Integral membrane protein (MSMEG_6783), Mycolicibacterium smegmatis

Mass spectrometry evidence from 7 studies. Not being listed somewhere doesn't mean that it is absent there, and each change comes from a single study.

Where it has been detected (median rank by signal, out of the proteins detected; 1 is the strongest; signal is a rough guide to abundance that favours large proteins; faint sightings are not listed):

- cultured cells: #450 of 2800 (7 studies, 52 to 1200)

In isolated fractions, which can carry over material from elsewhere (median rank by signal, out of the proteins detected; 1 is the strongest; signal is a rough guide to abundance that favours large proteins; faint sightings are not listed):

- cultured cells, ribosomes: #99 of 3100 (1 study)

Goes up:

- zinc-limited vs zinc-replete medium [Mycolicibacterium smegmatis mc2155 wild-type cultures]: quantified only in WT zinc-limited (n=3)
- ΔaltRP mutant vs wild type, both zinc-limited [Mycolicibacterium smegmatis mc2155 altRP operon deletion mutant cultures vs Mycolicibacterium smegmatis mc2155 wild-type cultures]: 2.5× (n=3)

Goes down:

- altRP complement vs ΔaltRP mutant, both zinc-limited [Mycolicibacterium smegmatis mc2155 altRP deletion mutant complemented with altRP in trans cultures vs Mycolicibacterium smegmatis mc2155 altRP operon deletion mutant cultures]: 3.2× (n=3)